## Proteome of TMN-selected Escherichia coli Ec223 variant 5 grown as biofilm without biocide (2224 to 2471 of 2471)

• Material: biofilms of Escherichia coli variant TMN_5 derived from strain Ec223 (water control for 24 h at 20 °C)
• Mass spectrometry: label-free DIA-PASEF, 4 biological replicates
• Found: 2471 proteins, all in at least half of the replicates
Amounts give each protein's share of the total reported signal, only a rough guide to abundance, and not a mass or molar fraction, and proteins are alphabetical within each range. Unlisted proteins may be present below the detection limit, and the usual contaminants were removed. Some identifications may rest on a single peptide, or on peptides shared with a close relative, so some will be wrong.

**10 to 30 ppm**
Aminodeoxychorismate synthase component 2 (pabA) [P00903]; Ion-translocating oxidoreductase complex subunit C (rsxC) [P77611]; Protein Smg (smg) [P0A828]; UPF0259 membrane protein YciC (yciC) [P21365]; TVP38/TMEM64 family inner membrane protein YdjZ (ydjZ) [P76221].

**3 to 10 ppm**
Acyl carrier protein phosphodiesterase (acpH) [P21515]; Adenine deaminase (ade) [P31441]; Allantoate amidohydrolase (allC) [P77425]; N-acetylmuramoyl-L-alanine amidase AmiC (amiC) [P63883]; N-acetylmuramoyl-L-alanine amidase AmiD (amiD) [P75820]; Anhydromuropeptide permease (ampG) [P0AE16]; L-arabinose isomerase (araA) [P08202]; Peptidyl-tRNA hydrolase ArfB (arfB) [P40711]; Shikimate kinase 2 (aroL) [P0A6E1].
High-affinity choline transport protein (betT) [P0ABC9]; DNA-binding transcriptional regulator BolA (bolA) [P0ABE2]; Vitamin B12 import ATP-binding protein BtuD (btuD) [P06611]; Transcriptional activatory protein CaiF (caiF) [P0AE58]; Cytochrome c peroxidase Ccp (ccp) [P37197]; Dephospho-CoA kinase (coaE) [P0A6I9]; Transcriptional regulatory protein CreB (creB) [P08368]; Sulfate transporter CysZ (cysZ) [P0A6J3]; Probable diguanylate cyclase DgcE (dgcE) [P38097].
ATP-dependent DNA helicase DinG (dinG) [P27296]; DNA damage-inducible protein I (dinI) [P0ABR1]; Anaerobic dimethyl sulfoxide reductase chain C (dmsC) [P18777]; Thiol:disulfide interchange protein DsbD (dsbD) [P36655]; tRNA-dihydrouridine synthase B (dusB) [P0ABT5]; Bacterial microcompartment shell protein EutM (eutM) [P0ABF4]; Hexuronate transporter (exuT) [P0AA78]; GDP-L-fucose synthase (fcl) [P32055]; Sulfur carrier protein FdhD (fdhD) [P32177].
Formate dehydrogenase, nitrate-inducible, major subunit (fdnG) [P24183]; Fe(2+) transport protein A (feoA) [P0AEL3]; Ferrienterobactin receptor (fepA) [P05825]; Ferric enterobactin transport ATP-binding protein FepC (fepC) [P23878]; Iron(3+)-hydroxamate-binding protein FhuD (fhuD) [P07822]; Chaperone protein FimC (fimC) [P31697]; Flagellar basal body rod protein FlgB (flgB) [P0ABW9]; Flagellar basal-body rod protein FlgG (flgG) [P0ABX5]; Flagellar biosynthesis protein FlhA (flhA) [P76298].
Flagellar protein FlhE (flhE) [P76297]; RNA polymerase sigma factor FliA (fliA) [P0AEM6]; Flagellar M-ring protein (fliF) [P25798]; Dihydroneopterin aldolase (folB) [P0AC16]; Bacterial non-heme ferritin-like protein (ftnB) [P0A9A2]; Cell division protein FtsL (ftsL) [P0AEN4]; Probable peptidoglycan glycosyltransferase FtsW (ftsW) [P0ABG4]; L-fucose isomerase (fucI) [P69922]; 5-keto-4-deoxy-D-glucarate aldolase (garL) [P23522].
PTS system galactitol-specific EIIA component (gatA) [P69828]; Putative galactitol utilization operon repressor (gatR) [P36930]; Glyoxylate carboligase (gcl) [P0AEP7]; Glc operon transcriptional activator (glcC) [P0ACL5]; Glycerol uptake facilitator protein (glpF) [P0AER0]; Sensor histidine kinase GlrK (glrK) [P52101]; Sodium/glutamate symporter (gltS) [P0AER8]; Phosphoglycolate phosphatase (gph) [P32662]; Glutaredoxin 1 (grxA) [P68688].
Glutathione transport system permease protein GsiC (gsiC) [P75798]; Glucarate dehydratase (gudD) [P0AES2]; Hydrogenase-2 operon protein HybE (hybE) [P0AAN1]; Formate hydrogenlyase subunit 4 (hycD) [P16430]; D-phenylhydantoinase (hyuA) [Q46806]; Protein InaA (inaA) [P27294]; Protein IscX (iscX) [P0C0L9]; Octaprenyl diphosphate synthase (ispB) [P0AD57]; Sensor protein KdpD (kdpD) [P21865].
Lipopolysaccharide assembly protein A (lapA) [P0ACV4]; Phosphatidylglycerol--prolipoprotein diacylglyceryl transferase (lgt) [P60955]; Lhr helicase/uracil glycosylase (lhr) [P30015]; Autoinducer-2 kinase (lsrK) [P77432]; Maltose/maltodextrin transport system permease protein MalG (malG) [P68183]; PTS system maltose-specific EIICB component (malX) [P19642]; Maltodextrin glucosidase (malZ) [P21517]; Antitoxin MazE (mazE) [P0AE72]; Endoribonuclease toxin MazF (mazF) [P0AE70].
Multidrug resistance protein MdtB (mdtB) [P76398]; Multidrug resistance protein MdtG (mdtG) [P25744]; Melibiose operon regulatory protein (melR) [P0ACH8]; Methylglyoxal synthase (mgsA) [P0A731]; 2-hydroxy-6-oxononadienedioate/2-hydroxy-6-oxononatrienedioate hydrolase (mhpC) [P77044]; DNA-binding transcriptional activator MhpR (mhpR) [P77569]; Intermembrane phospholipid transport system permease protein MlaE (mlaE) [P64606]; Membrane-bound lysozyme inhibitor of C-type lysozyme (mliC) [P28224]; Membrane-bound lytic murein transglycosylase D (mltD) [P0AEZ7].
Divalent metal cation transporter MntH (mntH) [P0A769]; Biosynthetic peptidoglycan transglycosylase (mtgA) [P46022]; Quinolinate synthase (nadA) [P11458]; Endonuclease 8 (nei) [P50465]; Bacteriophage adsorption protein B (nfrB) [P0AFA5]; Ribonucleoside-diphosphate reductase 2 subunit alpha (nrdE) [P39452]; Cytochrome c-552 (nrfA) [P0ABK9]; Uncharacterized Nudix hydrolase NudL (nudL) [P43337]; NADH-quinone oxidoreductase subunit K (nuoK) [P0AFE4].
3-oxo-tetronate 4-phosphate decarboxylase (otnC) [Q46890]; Sodium/pantothenate symporter (panF) [P16256]; Probable cyclic di-GMP phosphodiesterase PdeA (pdeA) [P23842]; Probable cyclic di-GMP phosphodiesterase PdeG (pdeG) [P75995]; Cyclic di-GMP phosphodiesterase PdeR (pdeR) [P77334]; HTH-type transcriptional regulator PgrR (pgrR) [P77333]; CDP-diacylglycerol--glycerol-3-phosphate 3-phosphatidyltransferase (pgsA) [P0ABF8]; Spermidine/putrescine transport system permease protein PotB (potB) [P0AFK4]; Putrescine transport system permease protein PotI (potI) [P0AFL1].
Proline-specific permease ProY (proY) [P0AAE2]; Propionate catabolism operon regulatory protein (prpR) [P77743]; Phosphate transport system permease protein PstC (pstC) [P0AGH8]; Putative DNA repair helicase RadD (radD) [P33919]; UPF0125 protein RatB (ratB) [P52119]; HTH-type transcriptional regulator RcdA (rcdA) [P75811]; RCS-specific HTH-type transcriptional activator RclR (rclR) [P77379]; ATP-dependent DNA helicase RecG (recG) [P24230]; Transcription antitermination protein RfaH (rfaH) [P0AFW0].
Ribosomal protein bS6--L-glutamate ligase (rimK) [P0C0U4]; DNA recombination protein RmuC (rmuC) [P0AG71]; Large ribosomal subunit protein bL35 (rpmI) [P0A7Q1]; RNA pyrophosphohydrolase (rppH) [P0A776]; HTH-type transcriptional repressor RspR (rspR) [P0ACM2]; Ion-translocating oxidoreductase complex subunit B (rsxB) [P77223]; Nuclease SbcCD subunit C (sbcC) [P13458]; Methylmalonyl-CoA mutase (scpA) [P27253]; Succinate dehydrogenase cytochrome b556 subunit (sdhC) [P69054].
Regulatory protein SdiA (sdiA) [P07026]; Sugar fermentation stimulation protein A (sfsA) [P0A823]; HTH-type transcriptional regulator SgrR (sgrR) [P33595]; Redox-sensitive transcriptional activator SoxR (soxR) [P0ACS2]; Putative aliphatic sulfonates-binding protein (ssuA) [P75853]; Aliphatic sulfonates import ATP-binding protein SsuB (ssuB) [P0AAI1]; tRNA-specific adenosine deaminase (tadA) [P68398]; tRNA threonylcarbamoyladenosine dehydratase (tcdA) [Q46927]; Threonine/serine transporter TdcC (tdcC) [P0AAD8].
tRNA(Met) cytidine acetyltransferase TmcA (tmcA) [P76562]; Ubiquinone biosynthesis accessory factor UbiJ (ubiJ) [P0ADP7]; Beta-glucuronidase (uidA) [P05804]; 3-keto-L-gulonate-6-phosphate decarboxylase UlaD (ulaD) [P39304]; Universal stress protein B (uspB) [P0A8S5]; Uncharacterized protein YadE (yadE) [P31666]; Uncharacterized protein YahJ (yahJ) [P77554]; Uncharacterized HTH-type transcriptional regulator YbaQ (ybaQ) [P0A9T6]; Putative purine permease YbbY (ybbY) [P77328].
Pyridoxal phosphate phosphatase YbhA (ybhA) [P21829]; Probable multidrug ABC transporter permease YbhR (ybhR) [P0AFP9]; Probable dehydratase YbiW (ybiW) [P75793]; Uncharacterized NAD(P)H oxidoreductase YcaK (ycaK) [P43340]; Inner membrane transporter YcaM (ycaM) [P75835]; Probable L,D-transpeptidase YcfS (ycfS) [P75954]; Uncharacterized protein YciW (yciW) [P76035]; Probable phospholipid transport protein YdbH (ydbH) [P52645]; Probable chaperone-like protein YdbL (ydbL) [P76076].
Inner membrane ABC transporter permease protein YdcV (ydcV) [P0AFR9]; Uncharacterized protein YdiH (ydiH) [P64476]; Putative transport protein YdiK (ydiK) [P0AFS7]; NADH-specific methylglyoxal reductase (ydjG) [P77256]; Uncharacterized transporter YebQ (yebQ) [P76269]; Uncharacterized protein YecJ (yecJ) [P0AD10]; Probable transporter YedE (yedE) [P31064]; Uncharacterized protein YegU (yegU) [P76418]; Uncharacterized sugar kinase YegV (yegV) [P76419].
Uncharacterized fimbrial-like protein YehD (yehD) [P33343]; Uncharacterized lipoprotein YehR (yehR) [P33354]; Inner membrane ABC transporter permease protein YejB (yejB) [P0AFU0]; Prophage bactoprenol-linked glucose translocase homolog (yfdG) [P77682]; Uncharacterized protein YfeC (yfeC) [P0AD37]; Uncharacterized HTH-type transcriptional regulator YfhH (yfhH) [P37767]; Uncharacterized sugar kinase YgcE (ygcE) [P55138]; Uncharacterized protein YgcP (ygcP) [Q46906]; 4,5-DOPA dioxygenase extradiol (ygiD) [P24197].
UTP pyrophosphatase (ygjP) [P42597]; Putative amino-acid ABC transporter permease protein YhdX (yhdX) [P45767]; Putative esterase YheT (yheT) [P45524]; Uncharacterized protein YhfK (yhfK) [P45537]; Uncharacterized protein YhgE (yhgE) [P45804]; Uncharacterized HTH-type transcriptional regulator YhjC (yhjC) [P37641]; DNA-binding transcriptional repressor YiaJ (yiaJ) [P37671]; Uncharacterized protein YidB (yidB) [P09996]; Putative transport protein YidE (yidE) [P60872].
Uncharacterized protein YieK (yieK) [P31470]; Uncharacterized protein YigA (yigA) [P23305]; 1-acylglycerol-3-phosphate O-acyltransferase YihG (yihG) [P32129]; Sulfoquinovosidase (yihQ) [P32138]; Uncharacterized protein YjcZ (yjcZ) [P39267]; Pyrimidine 5'-nucleotidase YjjG (yjjG) [P0A8Y1]; Large ribosomal subunit protein bL31B (ykgM) [P0A7N1]; Outer membrane lipoprotein YnbE (ynbE) [P64448]; Uncharacterized protein YneG (yneG) [P76148].
Uncharacterized HTH-type transcriptional regulator YnfL (ynfL) [P77559]; UPF0266 membrane protein YobD (yobD) [P67601]; Cytochrome b561 homolog 1 (yodB) [P76345]; Inner membrane protein YohD (yohD) [P33366]; Uncharacterized HTH-type transcriptional regulator YpdC (ypdC) [P77396]; UPF0370 protein YpfN (ypfN) [Q2EET2]; Inner membrane transport protein YqeG (yqeG) [P63340]; HTH-type transcriptional regulator YqhC (yqhC) [Q46855]; Uncharacterized protein YqiB (yqiB) [P0ADU7].
Iron-sulfur cluster repair protein YtfE (ytfE) [P69506].

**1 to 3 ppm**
N-acetylgalactosamine-specific phosphotransferase enzyme IIB component 2 (agaV) [P42904]; PTS system N,N'-diacetylchitobiose-specific EIIC component (chbC) [P17334]; HMP-PP phosphatase (cof) [P46891]; HTH-type transcriptional regulator CynR (cynR) [P27111]; Probable D,D-dipeptide transport ATP-binding protein DdpF (ddpF) [P77622]; Galactonate operon transcriptional repressor (dgoR) [P31460]; DnaA initiator-associating protein DiaA (diaA) [P66817]; Flagellar basal-body rod protein FlgC (flgC) [P0ABX2]; Flagellar basal-body rod protein FlgF (flgF) [P75938]; Flagellar hook-length control protein (fliK) [P52614]; Flagellar secretion chaperone FliS (fliS) [P26608]; PTS system fructose-like EIIB component 1 (fryB) [P69808]; Gamma-aminobutyric acid permease (gabP) [P25527]; Glycine cleavage system H protein (gcvH) [P0A6T9]; Probable 3-phenylpropionic acid transporter (hcaT) [Q47142]; Probable Ni/Fe-hydrogenase 1 B-type cytochrome subunit (hyaC) [P0AAM1]; Probable Ni/Fe-hydrogenase 2 b-type cytochrome subunit (hybB) [P37180]; Formate hydrogenlyase subunit 3 (hycC) [P16429]; Small heat shock protein IbpB (ibpB) [P0C058]; Alpha-ketoglutarate permease (kgtP) [P0AEX3]; Multiple antibiotic resistance protein MarR (marR) [P27245]; Multidrug transporter MdfA (mdfA) [P0AEY8]; Nitrate reductase molybdenum cofactor assembly chaperone NarJ (narJ) [P0AF26]; CTP pyrophosphohydrolase (nudG) [P77788]; Penicillin-binding protein 1C (pbpC) [P76577]; DNA polymerase II (polB) [P21189]; Spermidine/putrescine transport system permease protein PotC (potC) [P0AFK6]; Pseudouridine-5'-phosphate glycosidase (psuG) [P33025].
Transcriptional repressor RcnR (rcnR) [P64530]; Non-specific ribonucleoside hydrolase RihC (rihC) [P22564]; 23S rRNA (uracil(747)-C(5))-methyltransferase RlmC (rlmC) [P75817]; Inducible ornithine decarboxylase (speF) [P24169]; Taurine import ATP-binding protein TauB (tauB) [Q47538]; Trimethylamine-N-oxide reductase 2 (torZ) [P46923]; Trk system potassium uptake protein TrkH (trkH) [P0AFZ7]; HTH-type transcriptional regulator XynR (xynR) [P77300]; Uncharacterized transporter YaaJ (yaaJ) [P30143]; Inner membrane protein YabI (yabI) [P30149]; Acylphosphatase (yccX) [P0AB65]; Inner membrane-spanning protein YciB (yciB) [P0A710]; Uncharacterized protein YfjW (yfjW) [P52138]; Alpha-xylosidase (yicI) [P31434]; 3-sulfolactaldehyde reductase (yihU) [P0A9V8]; Voltage-dependent anion channel-forming protein YneE (yneE) [P76146]; Transcriptional regulatory protein ZraR (zraR) [P14375].

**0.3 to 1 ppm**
Putative oxidoreductase AegA (aegA) [P37127]; 2-dehydro-3-deoxy-6-phosphogalactonate aldolase (dgoA) [Q6BF16]; Hydrogenase 1 maturation protease (hyaD) [P19930]; Nickel import ATP-binding protein NikE (nikE) [P33594]; DNA repair protein RecO (recO) [P0A7H3]; Inner membrane amino-acid ABC transporter permease protein YhdY (yhdY) [P45768]; Putative membrane protein insertion efficiency factor (yidD) [P0A8C8]; Inner membrane transport protein YnfM (ynfM) [P43531].